== prdx6.S, 1-Cys peroxiredoxin in Xenopus laevis ==

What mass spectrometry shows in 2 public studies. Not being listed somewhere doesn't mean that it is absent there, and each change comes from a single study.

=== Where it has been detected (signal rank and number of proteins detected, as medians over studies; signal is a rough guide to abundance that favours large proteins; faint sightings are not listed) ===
* animal cap blastomeres; no. 73 of 740 (1 study)
* D11 blastomere; no. 140 of 430 (1 study)

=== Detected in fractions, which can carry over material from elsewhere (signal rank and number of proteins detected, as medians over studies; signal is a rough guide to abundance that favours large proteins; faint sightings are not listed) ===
* D11 blastomere, aspirated subcellular portion; no. 92 of 1200 (1 study)